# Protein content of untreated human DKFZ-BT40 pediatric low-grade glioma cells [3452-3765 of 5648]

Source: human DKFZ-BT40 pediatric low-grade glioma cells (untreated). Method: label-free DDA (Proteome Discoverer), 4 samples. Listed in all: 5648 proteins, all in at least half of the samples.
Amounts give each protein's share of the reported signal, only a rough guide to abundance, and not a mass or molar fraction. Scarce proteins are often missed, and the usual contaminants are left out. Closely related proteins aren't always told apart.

• VPS33A, Vacuolar protein sorting-associated protein 33A [Q96AX1] | 8.3 ppm
• DCAKD, Dephospho-CoA kinase domain-containing protein [Q8WVC6] | 8.3 ppm
• MTFR1L, Mitochondrial fission regulator 1-like [Q9H019] | 8.2 ppm
• CNRIP1, CB1 cannabinoid receptor-interacting protein 1 [Q96F85] | 8.2 ppm
• ENSA, Alpha-endosulfine [O43768] | 8.2 ppm
• CUL4A, Cullin-4A [Q13619] | 8.2 ppm
• DCXR, L-xylulose reductase [Q7Z4W1] | 8.2 ppm
• GOLT1B, Vesicle transport protein GOT1B [Q9Y3E0] | 8.2 ppm
• TBC1D4, TBC1 domain family member 4 [O60343] | 8.2 ppm
• MRPS30, Large ribosomal subunit protein mL65 [Q9NP92] | 8.2 ppm
• EXT2, Exostosin-2 [Q93063] | 8.2 ppm
• SMARCAD1, SWI/SNF-related matrix-associated actin-dependent regulator of chromatin subfamily A containing DEAD/H box 1 [Q9H4L7] | 8.2 ppm
• TENM3, Teneurin-3 [Q9P273] | 8.2 ppm
• NF1, Neurofibromin [P21359] | 8.2 ppm
• SPPL2A, Signal peptide peptidase-like 2A [Q8TCT8] | 8.2 ppm
• SIRT6, NAD-dependent protein deacylase sirtuin-6 [Q8N6T7] | 8.2 ppm
• GRN, Progranulin [P28799] | 8.1 ppm
• L2HGDH, L-2-hydroxyglutarate dehydrogenase, mitochondrial [Q9H9P8] | 8.1 ppm
• DDA1, DET1- and DDB1-associated protein 1 [Q9BW61] | 8.1 ppm
• KIF20A, Kinesin-like protein KIF20A [O95235] | 8.1 ppm
• HS2ST1, Heparan sulfate 2-O-sulfotransferase 1 [Q7LGA3] | 8.1 ppm
• RAB27A, Ras-related protein Rab-27A [P51159] | 8.1 ppm
• ASH2L, Set1/Ash2 histone methyltransferase complex subunit ASH2 [Q9UBL3] | 8.1 ppm
• MMP3, Stromelysin-1 [P08254] | 8.1 ppm
• SRGAP1, SLIT-ROBO Rho GTPase-activating protein 1 [Q7Z6B7] | 8.1 ppm
• MYH8, Myosin-8 [P13535] | 8.1 ppm
• PIN4, Peptidyl-prolyl cis-trans isomerase NIMA-interacting 4 [Q9Y237] | 8.1 ppm
• DCUN1D1, DCN1-like protein 1 [Q96GG9] | 8.1 ppm
• TRAPPC3, Trafficking protein particle complex subunit 3 [O43617] | 8.1 ppm
• MTRES1, Mitochondrial transcription rescue factor 1 [Q9P0P8] | 8.1 ppm
• TBC1D23, TBC1 domain family member 23 [Q9NUY8] | 8.1 ppm
• ZNF740, Zinc finger protein 740 [Q8NDX6] | 8.1 ppm
• MAGOHB, Protein mago nashi homolog 2 [Q96A72] | 8 ppm
• PPIE, Peptidyl-prolyl cis-trans isomerase E [Q9UNP9] | 8 ppm
• LRRC57, Leucine-rich repeat-containing protein 57 [Q8N9N7] | 8 ppm
• ARFGAP2, ADP-ribosylation factor GTPase-activating protein 2 [Q8N6H7] | 8 ppm
• TBK1, Serine/threonine-protein kinase TBK1 [Q9UHD2] | 8 ppm
• B4GAT1, Beta-1,4-glucuronyltransferase 1 [O43505] | 8 ppm
• CHPF, Chondroitin sulfate synthase 2 [Q8IZ52] | 8 ppm
• MRPL52, Large ribosomal subunit protein mL52 [Q86TS9] | 8 ppm
• SLC16A3, Monocarboxylate transporter 4 [O15427] | 8 ppm
• NEMF, Ribosome quality control complex subunit NEMF [O60524] | 8 ppm
• SCYL2, SCY1-like protein 2 [Q6P3W7] | 8 ppm
• MTOR, Serine/threonine-protein kinase mTOR [P42345] | 8 ppm
• TPRKB, EKC/KEOPS complex subunit TPRKB [Q9Y3C4] | 8 ppm
• SLC30A5, Proton-coupled zinc antiporter SLC30A5 [Q8TAD4] | 7.9 ppm
• GATC, Glutamyl-tRNA(Gln) amidotransferase subunit C, mitochondrial [O43716] | 7.9 ppm
• TBC1D10B, TBC1 domain family member 10B [Q4KMP7] | 7.9 ppm
• GRAMD2B, GRAM domain-containing protein 2B [Q96HH9] | 7.9 ppm
• QTRT2, Queuine tRNA-ribosyltransferase accessory subunit 2 [Q9H974] | 7.9 ppm
• EXOC3, Exocyst complex component 3 [O60645] | 7.9 ppm
• POLR2J, DNA-directed RNA polymerase II subunit RPB11-a [P52435] | 7.9 ppm
• RINT1, RAD50-interacting protein 1 [Q6NUQ1] | 7.9 ppm
• RPL7L1, Ribosomal protein uL30-like [Q6DKI1] | 7.9 ppm
• PWWP2A, PWWP domain-containing protein 2A [Q96N64] | 7.9 ppm
• NCDN, Neurochondrin [Q9UBB6] | 7.9 ppm
• RBM15B, Putative RNA-binding protein 15B [Q8NDT2] | 7.9 ppm
• HMBS, Porphobilinogen deaminase [P08397] | 7.9 ppm
• HCLS1, Hematopoietic lineage cell-specific protein [P14317] | 7.8 ppm
• EMC4, ER membrane protein complex subunit 4 [Q5J8M3] | 7.8 ppm
• PDZRN3, E3 ubiquitin-protein ligase PDZRN3 [Q9UPQ7] | 7.8 ppm
• EBP, 3-beta-hydroxysteroid-Delta(8),Delta(7)-isomerase [Q15125] | 7.8 ppm
• TMEM209, Transmembrane protein 209 [Q96SK2] | 7.8 ppm
• DNTTIP2, Deoxynucleotidyltransferase terminal-interacting protein 2 [Q5QJE6] | 7.8 ppm
• SCUBE3, Signal peptide, CUB and EGF-like domain-containing protein 3 [Q8IX30] | 7.8 ppm
• PACSIN2, Protein kinase C and casein kinase substrate in neurons protein 2 [Q9UNF0] | 7.8 ppm
• RBBP5, Retinoblastoma-binding protein 5 [Q15291] | 7.8 ppm
• NUBP2, Cytosolic Fe-S cluster assembly factor NUBP2 [Q9Y5Y2] | 7.8 ppm
• TRAF6, TNF receptor-associated factor 6 [Q9Y4K3] | 7.8 ppm
• CES2, Cocaine esterase [O00748] | 7.8 ppm
• TOM1L2, TOM1-like protein 2 [Q6ZVM7] | 7.8 ppm
• TTI1, TELO2-interacting protein 1 homolog [O43156] | 7.7 ppm
• CAMK2G, Calcium/calmodulin-dependent protein kinase type II subunit gamma [Q13555] | 7.7 ppm
• RARS2, Probable arginine--tRNA ligase, mitochondrial [Q5T160] | 7.7 ppm
• PTRHD1, Putative peptidyl-tRNA hydrolase PTRHD1 [Q6GMV3] | 7.7 ppm
• CASP8, Caspase-8 [Q14790] | 7.7 ppm
• ADAM10, Disintegrin and metalloproteinase domain-containing protein 10 [O14672] | 7.7 ppm
• SPG21, Maspardin [Q9NZD8] | 7.7 ppm
• ATP6AP2, Renin receptor [O75787] | 7.7 ppm
• MLF2, Myeloid leukemia factor 2 [Q15773] | 7.6 ppm
• CDKN2AIPNL, CDKN2AIP N-terminal-like protein [Q96HQ2] | 7.6 ppm
• TAMM41, Phosphatidate cytidylyltransferase, mitochondrial [Q96BW9] | 7.6 ppm
• MED15, Mediator of RNA polymerase II transcription subunit 15 [Q96RN5] | 7.6 ppm
• ACSF2, Medium-chain acyl-CoA ligase ACSF2, mitochondrial [Q96CM8] | 7.6 ppm
• PSME3IP1, PSME3-interacting protein [Q9GZU8] | 7.6 ppm
• ASPSCR1, Tether containing UBX domain for GLUT4 [Q9BZE9] | 7.6 ppm
• CTDP1, RNA polymerase II subunit A C-terminal domain phosphatase [Q9Y5B0] | 7.6 ppm
• FYN, Tyrosine-protein kinase Fyn [P06241] | 7.6 ppm
• ARIH1, E3 ubiquitin-protein ligase ARIH1 [Q9Y4X5] | 7.6 ppm
• FOXRED1, FAD-dependent oxidoreductase domain-containing protein 1 [Q96CU9] | 7.6 ppm
• NOL7, U3 small nucleolar RNA-associated protein NOL7 [Q9UMY1] | 7.6 ppm
• CHMP1A, Charged multivesicular body protein 1a [Q9HD42] | 7.6 ppm
• LRIG1, Leucine-rich repeats and immunoglobulin-like domains protein 1 [Q96JA1] | 7.6 ppm
• B3GAT3, Galactosylgalactosylxylosylprotein 3-beta-glucuronosyltransferase 3 [O94766] | 7.6 ppm
• RAB2B, Ras-related protein Rab-2B [Q8WUD1] | 7.5 ppm
• UBE4B, Ubiquitin conjugation factor E4 B [O95155] | 7.5 ppm
• SIGMAR1, Sigma non-opioid intracellular receptor 1 [Q99720] | 7.5 ppm
• OTUD6B, Deubiquitinase OTUD6B [Q8N6M0] | 7.5 ppm
• SPTLC1, Serine palmitoyltransferase 1 [O15269] | 7.5 ppm
• UBFD1, Ubiquitin domain-containing protein UBFD1 [O14562] | 7.5 ppm
• MRPL55, Large ribosomal subunit protein mL55 [Q7Z7F7] | 7.5 ppm
• ACP2, Lysosomal acid phosphatase [P11117] | 7.5 ppm
• TUT7, Terminal uridylyltransferase 7 [Q5VYS8] | 7.5 ppm
• GGA1, ADP-ribosylation factor-binding protein GGA1 [Q9UJY5] | 7.5 ppm
• PPP1R2B, Protein phosphatase inhibitor 2 family member B [Q6NXS1] | 7.5 ppm
• SPG7, Mitochondrial inner membrane m-AAA protease component paraplegin [Q9UQ90] | 7.5 ppm
• DDX24, ATP-dependent RNA helicase DDX24 [Q9GZR7] | 7.5 ppm
• JARID2, Protein Jumonji [Q92833] | 7.5 ppm
• PHF1, PHD finger protein 1 [O43189] | 7.5 ppm
• FTH1, Ferritin heavy chain [P02794] | 7.4 ppm
• DHX57, Putative ATP-dependent RNA helicase DHX57 [Q6P158] | 7.4 ppm
• PRCP, Lysosomal Pro-X carboxypeptidase [P42785] | 7.4 ppm
• RABGAP1, Rab GTPase-activating protein 1 [Q9Y3P9] | 7.4 ppm
• PPP2R5E, Serine/threonine-protein phosphatase 2A 56 kDa regulatory subunit epsilon isoform [Q16537] | 7.4 ppm
• POLR1G, DNA-directed RNA polymerase I subunit RPA34 [O15446] | 7.4 ppm
• MRPL10, Large ribosomal subunit protein uL10m [Q7Z7H8] | 7.4 ppm
• DDX52, Probable ATP-dependent RNA helicase DDX52 [Q9Y2R4] | 7.4 ppm
• VPS37B, Vacuolar protein sorting-associated protein 37B [Q9H9H4] | 7.4 ppm
• UBXN6, UBX domain-containing protein 6 [Q9BZV1] | 7.4 ppm
• GTPBP1, GTP-binding protein 1 [O00178] | 7.4 ppm
• DLGAP5, Disks large-associated protein 5 [Q15398] | 7.3 ppm
• NLRX1, NLR family member X1 [Q86UT6] | 7.3 ppm, detected in 3 of 4
• XPNPEP3, Xaa-Pro aminopeptidase 3 [Q9NQH7] | 7.3 ppm
• DDX3Y, ATP-dependent RNA helicase DDX3Y [O15523] | 7.3 ppm
• SURF1, Surfeit locus protein 1 [Q15526] | 7.3 ppm
• WLS, Protein wntless homolog [Q5T9L3] | 7.3 ppm
• AP1S2, AP-1 complex subunit sigma-2 [P56377] | 7.3 ppm
• MPST, 3-mercaptopyruvate sulfurtransferase [P25325] | 7.3 ppm
• KIF2C, Kinesin-like protein KIF2C [Q99661] | 7.3 ppm
• SCAF1, Splicing factor, arginine/serine-rich 19 [Q9H7N4] | 7.3 ppm
• EXTL2, Exostosin-like 2 [Q9UBQ6] | 7.3 ppm
• CRYZL1, Quinone oxidoreductase-like protein 1 [O95825] | 7.3 ppm
• PNO1, RNA-binding protein PNO1 [Q9NRX1] | 7.2 ppm
• CIZ1, Cip1-interacting zinc finger protein [Q9ULV3] | 7.2 ppm
• APOOL, MICOS complex subunit MIC27 [Q6UXV4] | 7.2 ppm
• PDPK1, 3-phosphoinositide-dependent protein kinase 1 [O15530] | 7.2 ppm
• DHCR7, 7-dehydrocholesterol reductase [Q9UBM7] | 7.2 ppm
• COG3, Conserved oligomeric Golgi complex subunit 3 [Q96JB2] | 7.2 ppm
• CEBPD, CCAAT/enhancer-binding protein delta [P49716] | 7.2 ppm
• SP110, Sp110 nuclear body protein [Q9HB58] | 7.2 ppm
• CHMP7, Charged multivesicular body protein 7 [Q8WUX9] | 7.2 ppm
• FDFT1, Squalene synthase [P37268] | 7.2 ppm
• NOTCH2, Neurogenic locus notch homolog protein 2 [Q04721] | 7.2 ppm
• TMX4, Thioredoxin-related transmembrane protein 4 [Q9H1E5] | 7.2 ppm
• ZC3H11A, Zinc finger CCCH domain-containing protein 11A [O75152] | 7.2 ppm
• GTF2H1, General transcription factor IIH subunit 1 [P32780] | 7.2 ppm
• COMMD5, COMM domain-containing protein 5 [Q9GZQ3] | 7.2 ppm
• EML3, Echinoderm microtubule-associated protein-like 3 [Q32P44] | 7.2 ppm
• TP53RK, EKC/KEOPS complex subunit TP53RK [Q96S44] | 7.1 ppm
• LZTFL1, Leucine zipper transcription factor-like protein 1 [Q9NQ48] | 7.1 ppm
• ITGA7, Integrin alpha-7 [Q13683] | 7.1 ppm
• ADA, Adenosine deaminase [P00813] | 7.1 ppm
• WASH6P, WAS protein family homolog 6 [Q9NQA3] | 7.1 ppm
• BNIP3L, BCL2/adenovirus E1B 19 kDa protein-interacting protein 3-like [O60238] | 7.1 ppm
• TRIO, Triple functional domain protein [O75962] | 7.1 ppm
• HIRIP3, HIRA-interacting protein 3 [Q9BW71] | 7.1 ppm
• TMEM259, Membralin [Q4ZIN3] | 7.1 ppm
• VPS51, Vacuolar protein sorting-associated protein 51 homolog [Q9UID3] | 7.1 ppm
• PEX11B, Peroxisomal membrane protein 11B [O96011] | 7.1 ppm
• PRPF38B, Pre-mRNA-splicing factor 38B [Q5VTL8] | 7.1 ppm
• DCHS1, Protocadherin-16 [Q96JQ0] | 7.1 ppm
• BLOC1S2, Biogenesis of lysosome-related organelles complex 1 subunit 2 [Q6QNY1] | 7 ppm
• MRPS18A, Large ribosomal subunit protein mL66 [Q9NVS2] | 7 ppm
• CHMP2A, Charged multivesicular body protein 2a [O43633] | 7 ppm
• TRMT5, tRNA (guanine(37)-N(1))-methyltransferase [Q32P41] | 7 ppm
• MAPK9, Mitogen-activated protein kinase 9 [P45984] | 7 ppm
• RIOK2, Serine/threonine-protein kinase RIO2 [Q9BVS4] | 7 ppm
• NECTIN3, Nectin-3 [Q9NQS3] | 7 ppm
• YY1, Transcriptional repressor protein YY1 [P25490] | 7 ppm
• ORC2, Origin recognition complex subunit 2 [Q13416] | 7 ppm
• LIG3, DNA ligase 3 [P49916] | 7 ppm
• LAMTOR5, Ragulator complex protein LAMTOR5 [O43504] | 7 ppm
• GOSR1, Golgi SNAP receptor complex member 1 [O95249] | 7 ppm
• LPIN1, Phosphatidate phosphatase LPIN1 [Q14693] | 7 ppm
• GTF2E1, General transcription factor IIE subunit 1 [P29083] | 7 ppm
• PIK3C2A, Phosphatidylinositol 4-phosphate 3-kinase C2 domain-containing subunit alpha [O00443] | 7 ppm
• RRP8, Ribosomal RNA-processing protein 8 [O43159] | 7 ppm
• IL11, Interleukin-11 [P20809] | 7 ppm
• VPS16, Vacuolar protein sorting-associated protein 16 homolog [Q9H269] | 7 ppm
• TRMT61A, tRNA (adenine(58)-N(1))-methyltransferase catalytic subunit TRMT61A [Q96FX7] | 7 ppm
• SMN1, Survival motor neuron protein [Q16637] | 6.9 ppm
• THTPA, Thiamine-triphosphatase [Q9BU02] | 6.9 ppm
• GNPAT, Dihydroxyacetone phosphate acyltransferase [O15228] | 6.9 ppm
• ZKSCAN1, Zinc finger protein with KRAB and SCAN domains 1 [P17029] | 6.9 ppm
• CHID1, Chitinase domain-containing protein 1 [Q9BWS9] | 6.9 ppm
• SLC4A1AP, Kanadaptin [Q9BWU0] | 6.9 ppm
• HS1BP3, HCLS1-binding protein 3 [Q53T59] | 6.9 ppm
• ARAP3, Arf-GAP with Rho-GAP domain, ANK repeat and PH domain-containing protein 3 [Q8WWN8] | 6.9 ppm
• HDAC6, Protein deacetylase HDAC6 [Q9UBN7] | 6.9 ppm
• CBR3, Carbonyl reductase [NADPH] 3 [O75828] | 6.9 ppm
• CFAP20, Cilia- and flagella-associated protein 20 [Q9Y6A4] | 6.9 ppm
• SLC25A37, Mitoferrin-1 [Q9NYZ2] | 6.9 ppm
• GNPDA2, Glucosamine-6-phosphate deaminase 2 [Q8TDQ7] | 6.9 ppm
• GGA2, ADP-ribosylation factor-binding protein GGA2 [Q9UJY4] | 6.9 ppm
• RNF214, RING finger protein 214 [Q8ND24] | 6.9 ppm
• BAK1, Bcl-2 homologous antagonist/killer [Q16611] | 6.9 ppm
• BDH2, Dehydrogenase/reductase SDR family member 6 [Q9BUT1] | 6.9 ppm
• TIMM23, Mitochondrial import inner membrane translocase subunit Tim23 [O14925] | 6.9 ppm
• XPO4, Exportin-4 [Q9C0E2] | 6.8 ppm
• PRPF39, Pre-mRNA-processing factor 39 [Q86UA1] | 6.8 ppm
• MRPL33, Large ribosomal subunit protein bL33m [O75394] | 6.8 ppm
• FOCAD, Focadhesin [Q5VW36] | 6.8 ppm
• MAN1A1, Mannosyl-oligosaccharide 1,2-alpha-mannosidase IA [P33908] | 6.8 ppm
• TBC1D9B, TBC1 domain family member 9B [Q66K14] | 6.8 ppm
• CHAF1A, Chromatin assembly factor 1 subunit A [Q13111] | 6.8 ppm
• EARS2, Nondiscriminating glutamyl-tRNA synthetase EARS2, mitochondrial [Q5JPH6] | 6.8 ppm
• H1-3, Histone H1.3 [P16402] | 6.7 ppm
• TTC19, Tetratricopeptide repeat protein 19, mitochondrial [Q6DKK2] | 6.7 ppm
• ORC3, Origin recognition complex subunit 3 [Q9UBD5] | 6.7 ppm
• TFPT, TCF3 fusion partner [P0C1Z6] | 6.7 ppm
• EMC3, ER membrane protein complex subunit 3 [Q9P0I2] | 6.7 ppm
• POLR1E, DNA-directed RNA polymerase I subunit RPA49 [Q9GZS1] | 6.7 ppm
• SIPA1L1, Signal-induced proliferation-associated 1-like protein 1 [O43166] | 6.7 ppm
• OAS1, 2'-5'-oligoadenylate synthase 1 [P00973] | 6.7 ppm
• DRG2, Developmentally-regulated GTP-binding protein 2 [P55039] | 6.7 ppm
• BZW2, eIF5-mimic protein 1 [Q9Y6E2] | 6.7 ppm
• TMCO1, Calcium load-activated calcium channel [Q9UM00] | 6.7 ppm
• MAPK3, Mitogen-activated protein kinase 3 [P27361] | 6.6 ppm
• JMJD1C, Probable JmjC domain-containing histone demethylation protein 2C [Q15652] | 6.6 ppm
• SLC33A1, Acetyl-coenzyme A transporter 1 [O00400] | 6.6 ppm
• EEFSEC, Selenocysteine-specific elongation factor [P57772] | 6.6 ppm
• TMEM131, Transmembrane protein 131 [Q92545] | 6.6 ppm
• POLR1B, DNA-directed RNA polymerase I subunit RPA2 [Q9H9Y6] | 6.6 ppm
• VKORC1L1, Vitamin K epoxide reductase complex subunit 1-like protein 1 [Q8N0U8] | 6.6 ppm
• DYNLL2, Dynein light chain 2, cytoplasmic [Q96FJ2] | 6.6 ppm
• BST1, ADP-ribosyl cyclase/cyclic ADP-ribose hydrolase 2 [Q10588] | 6.6 ppm
• BAG1, BAG family molecular chaperone regulator 1 [Q99933] | 6.6 ppm
• COLGALT2, Procollagen galactosyltransferase 2 [Q8IYK4] | 6.6 ppm
• ARID2, AT-rich interactive domain-containing protein 2 [Q68CP9] | 6.6 ppm
• RAF1, RAF proto-oncogene serine/threonine-protein kinase [P04049] | 6.6 ppm
• PLK1, Serine/threonine-protein kinase PLK1 [P53350] | 6.5 ppm
• RRP1, Ribosomal RNA processing protein 1 homolog A [P56182] | 6.5 ppm
• BUD23, 18S rRNA (guanine-N(7))-methyltransferase [O43709] | 6.5 ppm
• RP2, Protein XRP2 [O75695] | 6.5 ppm
• LGMN, Legumain [Q99538] | 6.5 ppm
• EIPR1, EARP and GARP complex-interacting protein 1 [Q53HC9] | 6.5 ppm
• FGF1, Fibroblast growth factor 1 [P05230] | 6.5 ppm
• BABAM1, BRISC and BRCA1-A complex member 1 [Q9NWV8] | 6.5 ppm
• PCID2, PCI domain-containing protein 2 [Q5JVF3] | 6.4 ppm
• WDR13, WD repeat-containing protein 13 [Q9H1Z4] | 6.4 ppm
• PCDHGB4, Protocadherin gamma-B4 [Q9UN71] | 6.4 ppm
• BPTF, Nucleosome-remodeling factor subunit BPTF [Q12830] | 6.4 ppm
• PEX2, Peroxisome biogenesis factor 2 [P28328] | 6.4 ppm
• DES, Desmin [P17661] | 6.4 ppm
• NCS1, Neuronal calcium sensor 1 [P62166] | 6.4 ppm
• FAM20C, Extracellular serine/threonine protein kinase FAM20C [Q8IXL6] | 6.4 ppm
• PRMT3, Protein arginine N-methyltransferase 3 [O60678] | 6.4 ppm
• GPT2, Alanine aminotransferase 2 [Q8TD30] | 6.4 ppm
• RAC2, Ras-related C3 botulinum toxin substrate 2 [P15153] | 6.4 ppm
• ISCU, Iron-sulfur cluster assembly enzyme ISCU [Q9H1K1] | 6.4 ppm
• GIT2, ARF GTPase-activating protein GIT2 [Q14161] | 6.4 ppm
• IPO8, Importin-8 [O15397] | 6.4 ppm
• GATB, Glutamyl-tRNA(Gln) amidotransferase subunit B, mitochondrial [O75879] | 6.4 ppm
• CXCL5, C-X-C motif chemokine 5 [P42830] | 6.4 ppm
• PPAN, Suppressor of SWI4 1 homolog [Q9NQ55] | 6.3 ppm
• AUP1, Lipid droplet-regulating VLDL assembly factor AUP1 [Q9Y679] | 6.3 ppm
• NT5C, 5'(3')-deoxyribonucleotidase, cytosolic type [Q8TCD5] | 6.3 ppm
• DCP1B, mRNA-decapping enzyme 1B [Q8IZD4] | 6.3 ppm
• TNFRSF10D, Tumor necrosis factor receptor superfamily member 10D [Q9UBN6] | 6.3 ppm
• SRP19, Signal recognition particle 19 kDa protein [P09132] | 6.3 ppm
• NIPBL, Nipped-B-like protein [Q6KC79] | 6.3 ppm
• SMARCA1, SWI/SNF-related matrix-associated actin-dependent regulator of chromatin subfamily A member 1 [P28370] | 6.3 ppm
• ALKBH5, RNA demethylase ALKBH5 [Q6P6C2] | 6.3 ppm
• EIF2D, Eukaryotic translation initiation factor 2D [P41214] | 6.2 ppm
• MAD2L1, Mitotic spindle assembly checkpoint protein MAD2A [Q13257] | 6.2 ppm
• NCK1, SH2/SH3 adapter protein NCK1 [P16333] | 6.2 ppm
• SPOUT1, 28S rRNA (uridine-N(3))-methyltransferase [Q5T280] | 6.2 ppm, detected in 3 of 4
• HPS6, BLOC-2 complex member HPS6 [Q86YV9] | 6.2 ppm
• TMEM70, Transmembrane protein 70, mitochondrial [Q9BUB7] | 6.2 ppm
• MMAA, Methylmalonic aciduria type A protein, mitochondrial [Q8IVH4] | 6.2 ppm
• STAMBPL1, AMSH-like protease [Q96FJ0] | 6.2 ppm
• EFR3A, Protein EFR3 homolog A [Q14156] | 6.2 ppm
• UTP25, U3 small nucleolar RNA-associated protein 25 homolog [Q68CQ4] | 6.2 ppm
• SLC49A4, Solute carrier family 49 member 4 [Q96SL1] | 6.2 ppm
• ATG5, Autophagy protein 5 [Q9H1Y0] | 6.2 ppm
• IFI27, Interferon alpha-inducible protein 27, mitochondrial [P40305] | 6.2 ppm
• MON2, Protein MON2 homolog [Q7Z3U7] | 6.2 ppm
• PPP3CB, Serine/threonine-protein phosphatase 2B catalytic subunit beta isoform [P16298] | 6.2 ppm
• SMTN, Smoothelin [P53814] | 6.2 ppm
• RCOR1, REST corepressor 1 [Q9UKL0] | 6.2 ppm
• TMTC3, Protein O-mannosyl-transferase TMTC3 [Q6ZXV5] | 6.2 ppm
• SPINDOC, Spindlin interactor and repressor of chromatin-binding protein [Q9BUA3] | 6.2 ppm
• THNSL1, Threonine synthase-like 1 [Q8IYQ7] | 6.1 ppm
• CDC42BPA, Serine/threonine-protein kinase MRCK alpha [Q5VT25] | 6.1 ppm
• UIMC1, BRCA1-A complex subunit RAP80 [Q96RL1] | 6.1 ppm
• DESI2, Deubiquitinase DESI2 [Q9BSY9] | 6.1 ppm
• OSBP2, Oxysterol-binding protein 2 [Q969R2] | 6.1 ppm
• CYTH1, Cytohesin-1 [Q15438] | 6.1 ppm
• VTI1A, Vesicle transport through interaction with t-SNAREs homolog 1A [Q96AJ9] | 6.1 ppm
• TRIM33, E3 ubiquitin-protein ligase TRIM33 [Q9UPN9] | 6.1 ppm
• CDC16, Cell division cycle protein 16 homolog [Q13042] | 6.1 ppm
• FILIP1L, Filamin A-interacting protein 1-like [Q4L180] | 6.1 ppm
• ACOT1, Acyl-coenzyme A thioesterase 1 [Q86TX2] | 6.1 ppm
• CYTH2, Cytohesin-2 [Q99418] | 6.1 ppm
• RECQL5, ATP-dependent DNA helicase Q5 [O94762] | 6.1 ppm
• RAB4A, Ras-related protein Rab-4A [P20338] | 6 ppm
• TCAF1, TRPM8 channel-associated factor 1 [Q9Y4C2] | 6 ppm
• ABCB7, Iron-sulfur clusters transporter ABCB7, mitochondrial [O75027] | 6 ppm
• SMARCB1, SWI/SNF-related matrix-associated actin-dependent regulator of chromatin subfamily B member 1 [Q12824] | 6 ppm
• PDLIM2, PDZ and LIM domain protein 2 [Q96JY6] | 6 ppm
• CCDC22, Coiled-coil domain-containing protein 22 [O60826] | 6 ppm
• USP11, Ubiquitin carboxyl-terminal hydrolase 11 [P51784] | 6 ppm
• KIF11, Kinesin-like protein KIF11 [P52732] | 6 ppm
• SLC12A9, Solute carrier family 12 member 9 [Q9BXP2] | 6 ppm
• CENPB, Major centromere autoantigen B [P07199] | 6 ppm
• MED14, Mediator of RNA polymerase II transcription subunit 14 [O60244] | 6 ppm
• CLPTM1L, Lipid scramblase CLPTM1L [Q96KA5] | 6 ppm
• GOLM2, Protein GOLM2 [Q6P4E1] | 6 ppm
• PCDHB2, Protocadherin beta-2 [Q9Y5E7] | 6 ppm
• RRM2B, Ribonucleoside-diphosphate reductase subunit M2 B [Q7LG56] | 6 ppm
• TBCC, Tubulin-specific chaperone C [Q15814] | 6 ppm
• UBE2Q1, Ubiquitin-conjugating enzyme E2 Q1 [Q7Z7E8] | 6 ppm
• OXA1L, Mitochondrial inner membrane protein OXA1L [Q15070] | 6 ppm
• SUGP1, SURP and G-patch domain-containing protein 1 [Q8IWZ8] | 6 ppm